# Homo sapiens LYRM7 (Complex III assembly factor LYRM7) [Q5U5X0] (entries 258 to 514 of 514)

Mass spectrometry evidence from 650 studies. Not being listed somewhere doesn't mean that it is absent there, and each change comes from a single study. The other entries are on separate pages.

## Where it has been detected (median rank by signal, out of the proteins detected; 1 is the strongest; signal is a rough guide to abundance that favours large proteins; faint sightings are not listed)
ovarian tumor [#3900 of 8900 (1 study)]
SW480 cells [#3600 of 7400 (6 studies, 1800 to 4900)]
ERα-CALUX cells [#2900 of 4700 (1 study)]
pluripotent stem cells [#3100 of 5600 (1 study)]
A549-ACE2 cells (Homo sapiens with Severe acute respiratory syndrome-related coronavirus) [#3100 of 5700 (1 study)]
MKL-1 cells (Homo sapiens with Merkel cell polyomavirus) [#2600 of 3900 (1 study)]
WM239A cells [#3500 of 7200 (1 study)]
T cells [#2900 of 4800 (4 studies, 680 to 3400)]
SH-SY5Y cells [#3700 of 7500 (10 studies, middle half 3000 to 4000)]
iPSC-derived myoblasts [#3200 of 5700 (1 study)]
MEL202 R625G-DEG cells [#3800 of 7900 (1 study)]
prefrontal cortex [#3900 of 8500 (1 study)]
Huh7 cells (Homo sapiens with Severe acute respiratory syndrome coronavirus 2) [#3700 of 7600 (1 study)]
SK-N-SH cells (Homo sapiens with Severe acute respiratory syndrome coronavirus 2) [#2900 of 4600 (1 study)]
HaCaT cells (Homo sapiens with Human alphaherpesvirus 1) [#3200 of 5800 (1 study)]
pericytes (Homo sapiens with Human immunodeficiency virus 1 with Severe acute respiratory syndrome coronavirus 2) [#3400 of 6500 (1 study)]
occipital cortex [#2600 of 3800 (1 study)]
temporal artery [#2800 of 4200 (1 study)]
trophoblast stem cells [#3100 of 5200 (2 studies, 2900 to 3300)]
BT40 cells [#2900 of 4600 (1 study)]
cultured cancer cells [#4000 of 8300 (1 study)]
U-87 MG cells [#3900 of 7900 (2 studies, 3300 to 4400)]
PNT1A cells [#3200 of 5300 (1 study)]
293T cells (Homo sapiens with Severe acute respiratory syndrome coronavirus 2) [#3800 of 7600 (1 study)]
SNU-C5 cells (Homo sapiens with Escherichia coli) [#4200 of 9100 (1 study)]
OCI-AML3 cells [#3400 of 6000 (1 study)]
gastric cancer cell lines [#3800 of 7500 (1 study)]
bone marrow mesenchymal stem cells [#3700 of 7100 (1 study)]
iPSC-derived cardiac cells [#3700 of 6800 (1 study)]
WaGa cells (Homo sapiens with Merkel cell polyomavirus) [#2900 of 4200 (1 study)]
A549-hACE2 cells [#3600 of 6700 (1 study)]
medulloblastoma [#3900 of 7700 (2 studies, 3600 to 4200)]
pericytes [#3600 of 6500 (1 study)]
liver [#3500 of 6000 (5 studies, 2700 to 3700)]
embryonic stem cells [#4000 of 8100 (4 studies, 2800 to 6000)]
primary hepatocytes [#3300 of 5400 (2 studies, 2900 to 3700)]
A1847 cells [#3000 of 4400 (1 study)]
glioblastoma cells [#3700 of 6800 (4 studies, 2100 to 4800)]
HL-60 cells [#3300 of 5400 (3 studies, 480 to 3600)]
SK-OV-3 cells [#3200 of 4900 (1 study)]
SKM-1 cells [#3500 of 6000 (1 study)]
entorhinal cortex [#3200 of 4800 (1 study)]
COR-L24 cells [#4200 of 8500 (1 study)]
HEL cells [#3400 of 5500 (1 study)]
A549-hACE2 cells (Homo sapiens with Severe acute respiratory syndrome coronavirus 2) [#3700 of 6700 (1 study)]
PSN1 cells [#4300 of 8900 (1 study)]
NCI-H929 cells [#4200 of 8500 (1 study)]
Capan-2 cells [#3200 of 4900 (1 study)]
CD34+ hematopoietic stem/progenitor cells [#3800 of 7000 (1 study)]
PL-21 cells [#3500 of 5700 (1 study)]
prostate cancer organoids [#3900 of 7100 (1 study)]
luminal progenitor cells [#3500 of 5800 (1 study)]
memory T cells [#3400 of 5500 (1 study)]
SNU-C5 cells [#4100 of 8000 (1 study)]
melanoma [#4000 of 7400 (2 studies, 3200 to 4800)]
DU145 cells [#3600 of 6000 (1 study)]
colorectal tumor [#4600 of 10000 (1 study)]
RCC4 cells [#3700 of 6300 (1 study)]
A549 cells (Homo sapiens with Simian adenovirus Y25 with Severe acute respiratory syndrome coronavirus 2) [#3700 of 6400 (1 study)]
SET-2 cells [#3600 of 5900 (1 study)]
liver spheroids [#3600 of 5900 (1 study)]
naive T cells [#3500 of 5400 (1 study)]
IGROV1 cells [#3400 of 5200 (1 study)]
Mono-Mac-6 cells [#3700 of 6000 (1 study)]
N/TERT keratinocytes [#3200 of 4700 (1 study)]
OPM-2 cells [#4300 of 8100 (1 study)]
OECM-1 cells [#3900 of 6700 (1 study)]
KG-1 cells [#3700 of 6000 (1 study)]
trophectoderm-like cells [#4400 of 8600 (1 study)]
peripheral blood leukemia cells [#3600 of 5700 (2 studies, 3500 to 3700)]
mesenchymal stem cells [#4000 of 7200 (2 studies, 3600 to 4500)]
HEL92.1.7 cells [#3600 of 5800 (1 study)]
A549 cells [#4100 of 7200 (15 studies, middle half 3800 to 4400)]
cerebral organoids [#3900 of 6500 (6 studies, 2600 to 4900)]
colorectal adenoma [#3800 of 6300 (2 studies, 3200 to 4300)]
LNCaP AI cells [#4000 of 6700 (1 study)]
CA1 region of hippocampus [#3500 of 5300 (1 study)]
H4 cells [#3500 of 5100 (1 study)]
SW620 cells [#4000 of 6800 (3 studies, 2600 to 5300)]
substantia nigra [#3500 of 5200 (1 study)]
SUM159PT cells [#3600 of 5500 (3 studies, 1400 to 3900)]
brain endothelial cells [#4500 of 8500 (1 study)]
tumor pericytes [#3700 of 5600 (1 study)]
hepatocytes [#3600 of 5100 (3 studies, 2600 to 3600)]
dermal fibroblasts [#3800 of 5900 (3 studies, 2200 to 4900)]
enteroids [#4000 of 6300 (1 study)]
PLB-985 cells [#3800 of 5900 (1 study)]
EGI-1 cells [#3800 of 5800 (1 study)]
U-937 cells [#4000 of 6400 (3 studies, 3900 to 4000)]
BT-20 cells [#4500 of 8100 (1 study)]
H441 cells [#4400 of 7600 (1 study)]
endothelial colony forming cells [#4600 of 8300 (1 study)]
kidney endothelial cells [#4700 of 8500 (1 study)]
aortic endothelial cells [#4700 of 8600 (1 study)]
U251 cells [#3900 of 5700 (2 studies, 2400 to 5400)]
intestinal organoid monolayers (Homo sapiens with microbial community) [#4100 of 6300 (1 study)]
peripheral blood AML blasts [#3800 of 5500 (1 study)]
Calu-3 cells [#4400 of 7400 (2 studies, 4200 to 4700)]
BT-549 cells [#4300 of 7000 (3 studies, 2900 to 4300)]
A549 cells (Homo sapiens with Influenza A virus) [#4800 of 8600 (1 study)]
LS1034 cells [#4600 of 7900 (1 study)]
blood outgrowth endothelial cells [#4700 of 8300 (1 study)]
Ewing sarcoma cells [#4400 of 7300 (1 study)]
MDA-MB-468 cells [#5400 of 11000 (1 study)]
lentoid bodies [#4900 of 8700 (1 study)]
cardiac endothelial cells [#4900 of 8400 (1 study)]
osteoblasts [#4500 of 7100 (1 study)]
PANC-1 cells [#4700 of 7800 (1 study)]
lung endothelial cells [#4900 of 8500 (1 study)]
AGS cells [#4300 of 6500 (2 studies, 3600 to 5000)]
urothelial cells [#4600 of 7500 (1 study)]
NB4 cells [#4100 of 6000 (1 study)]
liver endothelial cells [#4900 of 8400 (1 study)]
skin tumor [#4300 of 6500 (1 study)]
Calu-3 cells (Homo sapiens with Severe acute respiratory syndrome coronavirus 2) [#4700 of 7500 (2 studies, 4500 to 4800)]
A-498 cells [#4600 of 7400 (1 study)]
urothelial cells (Homo sapiens with BK polyomavirus) [#4700 of 7500 (1 study)]
MelJuSo cells [#4500 of 6700 (1 study)]
MCF7 and T47D cells [#4800 of 7400 (1 study)]
KM12 cells [#4600 of 6700 (1 study)]
OCI-Ly1 cells [#5000 of 7900 (1 study)]
cancer cell lines [#4800 of 7300 (1 study)]
kidney tubular epithelial cells [#5500 of 9200 (1 study)]
pancreatic islets [#4800 of 6900 (1 study)]
colon organoids [#5000 of 7500 (1 study)]
fibroblasts (Homo sapiens with Human betaherpesvirus 5) [#4800 of 6900 (1 study)]
SaOS-2 cells [#4900 of 7000 (1 study)]
glioma stem cells [#5400 of 8500 (2 studies, 4800 to 6000)]
1BR3-hTERT cells [#5000 of 7400 (1 study)]
ARPE-19 cells [#5400 of 8300 (1 study)]
iPSC-derived astrocytes (Homo sapiens with JC polyomavirus) [#5200 of 7600 (1 study)]
iPSC-derived neural cells [#5500 of 8300 (1 study)]
NALM-6 cells [#5500 of 8100 (1 study)]
HFFF-TERT fibroblasts (Homo sapiens with Human betaherpesvirus 5) [#5400 of 7800 (1 study)]
foreskin fibroblasts [#6100 of 8800 (1 study)]

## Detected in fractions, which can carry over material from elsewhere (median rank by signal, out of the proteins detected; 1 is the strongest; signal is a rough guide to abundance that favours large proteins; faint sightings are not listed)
U2OS cells, mitochondria-enriched membranes [#92 of 3900 (1 study)]
K562 cells, mitochondria soluble fraction [#97 of 2200 (1 study)]
HEK293T cells, mitochondria [#150 of 2800 (3 studies, 120 to 490)]
U2OS cells, mitochondrial membranes [#340 of 3600 (1 study)]
umbilical vein endothelial cells, mitochondria (Homo sapiens with Acinetobacter baumannii) [#320 of 2600 (1 study)]
HAP1 cells, mitochondria [#380 of 2700 (1 study)]
HEK293 cells, mitochondria [#520 of 3100 (6 studies, 210 to 820)]
K562 cells, mitochondria [#520 of 3100 (1 study)]
K562 cells, mitochondria insoluble fraction [#540 of 2700 (1 study)]
MDA-MB-231 cells, membranes [#690 of 4300 (1 study)]
BLaER1 cells, chromatin [#1000 of 4800 (1 study)]
umbilical vein endothelial cells, mitochondria [#850 of 2900 (1 study)]
LNCaP cells, extracellular vesicles [#1100 of 3800 (1 study)]
glioblastoma cells, mitochondria-associated membranes [#2000 of 7500 (1 study)]
IMR-90 cells, soluble fraction [#2000 of 7100 (1 study)]

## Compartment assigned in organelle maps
mitochondrion [NCI-H1975 cells, NCI-H2009 cells, NCI-H727 cells, Flp-In 293 cells, MRC-5 cells, fibroblasts, liver, HEK293 cells, THP-1 cells, iNeurons, A549 cells]
mitochondrial matrix [HEK293 cells, HCC827 cells, MCF7 cells, NCI-H322 cells, U251 cells]

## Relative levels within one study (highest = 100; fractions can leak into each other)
autonomic ganglia cancer cell lines 100, biliary tract cancer cell lines 49, haematopoietic and lymphoid cancer cell lines 47, esophagus cancer cell lines 46, down to thyroid cancer cells 14
T47D cells 100, CAL-51 cells 63, MDA-MB-157 cells 61, HCC38 cells 54, down to BT-20 cells 40
embryoid bodies 100, induced pluripotent stem cells 58, foreskin fibroblasts 25
HT-29 cells 100, induced pluripotent stem cells 32, RKO cells 30
ME-1 cells 100, RS4;11 cells 88, Kasumi-1 cells 84, SIG-M5 cells 84, down to KG-1a cells 19
SK-MEL-1 cells 100, SH-4 cells 47, SK-MEL-3 cells 41, A375 cells 39, down to G-361 cells 25
SU.86.86 cells 100, KYSE-270 cells 66, TT cells 63, COR-L24 cells 45
HUVEC 100, iPSC-derived endothelial cells 50, induced pluripotent stem cells 31
PLC/PRF/5 cells 100, HuH-1 cells 99, SNU-182 cells 95, HLF cells 79, down to HuH-6 cells 45
K562 cells 100, Jurkat cells 61, SK-MEL-147 cells 52, BLM cells 45, down to MCF7 cells 26
PLC/PRF/5 cells 100, HuH-1 cells 100, SNU-182 cells 95, HLF cells 79, down to PH5CH-LTm cells 15
OVSAHO cells 100, A2780 cells 50, KURAMOCHI cells 50, NIH:OVCAR-3 cells 46, down to CaOV3 cells 21
fractions of neural stem cells: cytosol 100, whole 74, nucleus 22

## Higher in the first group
vemurafenib (24 h) vs untreated — human A375 melanoma cells — 1.8x (n=3)
3D culture vs 2D adherent culture, control shGFP cells — human A673 Ewing sarcoma cells — 1.4x (n=3)
shRPL3 with RPL3L expression vs parental RPL3-expressing cells, both with doxycycline for 8 days — human AC16 cardiomyocyte cell line cells — 2.2x (n=3)
EBV infection (2 days) vs uninfected — primary B cells isolated from human peripheral blood and cultured — 1.8x (n=3)
EBV infection (4 days) vs uninfected — primary B cells isolated from human peripheral blood and cultured — 2.9x (n=3)
EBV infection (7 days) vs uninfected — primary B cells isolated from human peripheral blood and cultured — 2.5x (n=3)
EBV infection (14 days) vs uninfected — primary B cells isolated from human peripheral blood and cultured — 2.5x (n=3)
EBV infection (28 days) vs uninfected — primary B cells isolated from human peripheral blood and cultured — 2.5x (n=3)
adipogenic differentiation (14 days) vs undifferentiated — human bone marrow-derived mesenchymal stromal cells expanded in culture — 5x (n=5)
cortical organoids (IDMA medium) vs undifferentiated iPSCs — 10-week cortical organoids differentiated from human induced pluripotent stem cells vs human induced pluripotent stem cells (UCLiOO017-A-1 line) — quantified only in IDMA organoid (n=3)
cortical organoids (BrainPhys medium) vs undifferentiated iPSCs — 10-week cortical organoids differentiated from human induced pluripotent stem cells vs human induced pluripotent stem cells (UCLiOO017-A-1 line) — quantified only in BrainPhys organoid (n=3)
rosiglitazone vs solvent control — adipocytes differentiated in culture from stromal vascular fraction cells of human subcutaneous adipose tissue — 7.3x (n=7)
embryoid bodies vs iPSCs — embryoid bodies differentiated from human hi12 iPSCs vs human hi12 induced pluripotent stem cells — 1.7x (n=3)
embryoid body differentiation vs undifferentiated stem cells — embryoid bodies differentiated from human H9 embryonic stem cells vs human H9 embryonic stem cells — 1.3x (n=3)
doxycycline-induced EWSR1-FLI1 knockdown vs untreated — human EW-7 Ewing sarcoma cells with doxycycline-inducible EWSR1-FLI1 shRNA — 1.5x (n=3)
5 µM FRB44 vs untreated — patient-derived GNS166 glioma stem cells cultured as adherent neural stem cell cultures — 1.6x (n=4)
5 µM FRB56 vs untreated — patient-derived GNS166 glioma stem cells cultured as adherent neural stem cell cultures — 1.7x (n=4)
hypoxia (1% O2, 1 week) vs normoxia (21% O2) — human HEK293 wild-type cells — 1.6x (n=3)
venetoclax-azacitidine resistant subline vs parental — human HL-60 acute myeloid leukemia cells — 1.8x (n=4)
Inflachromene (5 days) vs untreated — proliferative early-passage human IMR90 lung fibroblasts — 2.8x (n=3)
day 8 vs day 0 of neuronal differentiation — H9 human embryonic stem cells differentiating into induced neurons by NGN2 induction — 1.9x (n=2)
day 10 vs day 0 of neuronal differentiation — H9 human embryonic stem cells differentiating into induced neurons by NGN2 induction — 3.7x (n=2)
day 5 vs day 0 of doxycycline-induced NGN3 differentiation — human NGN3-inducible iPSC-derived neurons (NGN3m line) differentiated in culture — 2.2x (n=3)
day 5 vs day 3 of doxycycline-induced NGN3 differentiation — human NGN3-inducible iPSC-derived neurons (NGN3m line) differentiated in culture — 1.5x (n=3)
day 17 of differentiation vs day 0 iPSCs — human Ff-I01 iPSCs differentiated into hepatocyte-like cells in 2D culture — 1.7x (n=2)
chronic BRAF-inhibitor resistant vs parental, both DMSO-treated — human K029A melanoma cells — 1.4x (n=3)
tamoxifen-resistant (TAMR) vs parental, both serum-starved and unstimulated — human MCF7 breast cancer cells — 1.6x (n=3)
E14 (1 µM, 18 h) vs DMSO — human MM.1S multiple myeloma cells — 1.7x (n=4)
IGF1 supplementation vs none, day 8 of differentiation — primary human myotubes differentiated in culture from skeletal muscle myoblasts in serum-free medium — 1.5x (n=4)
day 10 vs day 1 of differentiation, with IGF1 — primary human myotubes differentiated in culture from skeletal muscle myoblasts in serum-free medium — 1.9x (n=4)
RMC-7977 (168 h) vs DMSO — human PANC-1 pancreatic cancer cells — 2.4x (n=3)
day 59 duct-like organoids vs day 13 pancreatic progenitors — pancreatic cells differentiated in vitro from human embryonic stem cell line HUES8 — 1.5x (n=3)
differentiation for 10 days vs undifferentiated, wild type — human SH-SY5Y neuroblastoma cells — 1.8x (n=3)
long-term endurance training vs untrained, in men — vastus lateralis skeletal muscle of adult men — 1.3x (n=9)
FB23-2 (8 µM, 24 h) vs DMSO — patient-derived SU-DIPGXIII diffuse midline glioma cells — 1.8x (n=3)
2% DMSO vs N2B27 medium without DMSO — human naive pluripotent stem cells differentiated in 2D culture toward trophectoderm — 1.6x
CPSF6 knockdown vs non-silencing control, both at 37 °C — human U-2 OS osteosarcoma cells — 2x (n=4)
CPSF6 knockdown vs non-silencing control, both at 32 °C — human U-2 OS osteosarcoma cells — 1.5x (n=4)
CPSF6 knockdown vs non-silencing control, both at 39 °C — human U-2 OS osteosarcoma cells — 1.8x (n=4)
TBXT-inhibiting DARPin D4 vs control DARPin E3_5, both with non-targeting sgRNA — human UM-Chor1 chordoma cells expressing Cas9 — 2.2x (n=3)
TBXT-inhibiting DARPin D4 vs control DARPin E3_5, both with IGFBP3 knockout — human UM-Chor1 chordoma cells expressing Cas9 — 1.6x (n=3)

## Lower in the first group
22Rv1 prostate cancer cells vs benign RWPE-1 cells, both in MEM — human 22Rv1 prostate cancer cells vs human RWPE-1 benign prostate epithelial cells — 1.6x (n=3)
doxycycline-induced EWSR1-FLI1 knockdown vs untreated — human A673 Ewing sarcoma cells with doxycycline-inducible EWSR1-FLI1 shRNA — 1.7x (n=3)
osteogenic induction for 14 days vs growth medium (day 0), mock control cells — human ASC/TERT1 adipose-derived mesenchymal stem cells carrying an empty vector — 2.6x (n=3)
day 25 vs day 0 of differentiation — human cerebral organoids derived from stem cells — 1.5x (n=4)
day 43 vs day 0 of differentiation — human cerebral organoids derived from stem cells — 1.3x (n=4)
day 70 vs day 0 of differentiation — human cerebral organoids derived from stem cells — 1.6x (n=4)
day 120 vs day 0 of differentiation — human cerebral organoids derived from stem cells — 1.4x (n=4)
p53 and p62 double knockdown vs control shRNA — cultured human cancer cells carrying mutant p53 R273H — 1.5x (n=2)
HSV-1 infection 72 h vs 0 h — human gingival fibroblasts cultured in vitro — 1.5x (n=3)
MG132 vs DMSO in complete medium — human HEK293T cells — 2.4x (n=4)
MLN4924 vs DMSO in complete medium — human HEK293T cells — 2x (n=4)
MG132 vs DMSO in cysteine-free medium — human HEK293T cells — 2.1x (n=4)
HNF4A DNA-binding domain deletion vs wild type, at day 9 — hepatic progenitor cells (day 9 of differentiation) derived from human embryonic stem cells — 2.3x (n=4)
day 1 vs day 0 of neuronal differentiation — H9 human embryonic stem cells differentiating into induced neurons by NGN2 induction — 3.1x (n=2)
day 2 vs day 0 of neuronal differentiation — H9 human embryonic stem cells differentiating into induced neurons by NGN2 induction — 3x (n=2)
day 4 vs day 0 of neuronal differentiation — H9 human embryonic stem cells differentiating into induced neurons by NGN2 induction — 2.9x (n=2)
day 6 vs day 0 of neuronal differentiation — H9 human embryonic stem cells differentiating into induced neurons by NGN2 induction — 5.3x (n=2)
MYLIP knockdown vs non-targeting control — lysosomes isolated by Lyso-IP from human K562 CRISPRi cells (total lysosomal extract) — 1.3x (n=3)
day 15 of differentiation vs day 0, wild type — human LUHMES cells differentiated towards neurons in culture — 1.8x (n=3)
palbociclib (7 days) vs DMSO, in serum-containing medium — human MDA-MB-231 breast cancer cells — 2x (n=2)
palbociclib (7 days) vs DMSO, serum-free medium for the last 24 h — human MDA-MB-231 breast cancer cells — 1.7x (n=3)
TR-57 (150 nM, 48 h) vs DMSO vehicle — human MDA-MB-231 triple-negative breast cancer cells — quantified only in DMSO control (n=11)
100 nM crenolanib vs DMSO control — human MOLM-14 acute myeloid leukemia cells — 1.5x (n=3)
crenolanib plus HPI-1 combination vs DMSO control — human MOLM-14 acute myeloid leukemia cells — 1.4x (n=3)
ONECUT2 induction with doxycycline vs uninduced — human NCI-H510 small cell lung cancer cells with doxycycline-inducible ONECUT2 — 2.3x (n=4)
PC3 prostate cancer cells vs benign RWPE-1 cells, both in MEM — human PC3 prostate cancer cells vs human RWPE-1 benign prostate epithelial cells — 5.9x (n=3)
STAU1 knockdown vs control — human RD embryonal rhabdomyosarcoma cells — 1.9x (n=3)
doxycycline-induced EWSR1-FLI1 knockdown vs untreated — human RD-ES Ewing sarcoma cells with doxycycline-inducible EWSR1-FLI1 shRNA — 1.9x (n=3)
day 3 vs day 0 of neuronal induction, 2D culture — human ReNcell neural stem cells differentiated into neurons — 1.3x (n=2)
day 8 vs day 0 of neuronal induction, 2D culture — human ReNcell neural stem cells differentiated into neurons — 1.3x (n=2)
differentiated vs undifferentiated, wild type — human SH-SY5Y neuroblastoma cells — 1.9x (n=3)
SW620 vs SW480 cells — human SW620 colorectal adenocarcinoma cells vs human SW480 colorectal adenocarcinoma cells — 1.7x (n=3)
TA shRNA knockdown vs wild type (10 days) — human WaGa Merkel cell carcinoma cells — 2x (n=3)

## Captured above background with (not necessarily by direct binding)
COX4-FLAG pull-down vs untagged control — anti-FLAG pull-downs from human HEK293 cells — quantified only in COX4-FLAG WT (n=3)
MTS-APEX2 labelling pull-down vs negative control — streptavidin pull-downs of biotin-labelled proteins from human HEK293 cells expressing mitochondrial matrix-targeted APEX2 — quantified only in MTS-APEX2 (n=3)
anti-SSBP1 antibody vs control IgG — antibody-guided proximity-labeling pull-downs from human HEK293T cells — quantified only in SSBP1 antibody (n=3)
anti-TOMM20 antibody vs control IgG — antibody-guided proximity-labeling pull-downs from human HEK293T cells — 7.1x (n=3)
NDUFAB1-FLAG pull-down vs wild-type control pull-down — anti-FLAG pull-downs from human HEK293T cells — 49x (n=3)

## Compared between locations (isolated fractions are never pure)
density fraction 8 vs fraction 1 — extracellular vesicles isolated by density gradient from postmortem brain tissue of individuals with Alzheimer's disease — 5.7x higher (n=5)
membrane/organelle fraction vs cytosol, resting cells — Homo sapiens CD4+ T cells — 8.1x higher (n=3)
HT-29 cells vs iPSCs — Homo sapiens — 2.9x higher (n=3)
HUVECs vs iPSCs — Homo sapiens — 2.9x higher (n=3)
hiPS cells vs HEK293 cells, both carrying inducible KRAB-dCas9 — Homo sapiens — 1.9x lower (n=3)
KURAMOCHI vs OVSAHO cells — Homo sapiens — 2x lower (n=6)
KURAMOCHI vs CAOV3 cells — Homo sapiens — 2.3x higher (n=6)
nucleus vs whole cell input — human neural stem cells — 3.5x lower (n=4)
nucleus vs cytosol — human neural stem cells — 4.5x lower (n=4)
hSYN1::dTomato+ neurons vs SOX2::EGFP+ progenitors at day 60 — Homo sapiens — 1.7x higher (n=3)
hSYN1::dTomato+ neurons vs SOX2::EGFP+ progenitors at day 90 — Homo sapiens — 1.5x higher (n=3)
PC3 vs 22RV1 cells, both vehicle controls in full medium — Homo sapiens — 2.5x lower (n=2)
type 2 vs type 1 fibres, before training — Homo sapiens — 1.9x lower (n=4)